## Pseudomonas aeruginosa PA2583 (Histidine kinase)

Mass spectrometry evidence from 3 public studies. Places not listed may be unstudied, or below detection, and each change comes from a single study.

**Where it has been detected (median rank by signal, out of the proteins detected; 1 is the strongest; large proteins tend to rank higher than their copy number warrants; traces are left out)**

cultured cells (Pseudomonas aeruginosa with Pseudomonas phage WCHPA-P1) [#1700 of 3400 (1 study)]
cultured cells [#2400 of 3500 (2 studies, 2200 to 2600)]
cultured cells (Pseudomonas aeruginosa with Pseudomonas phage phiKZ) [#2300 of 3300 (1 study)]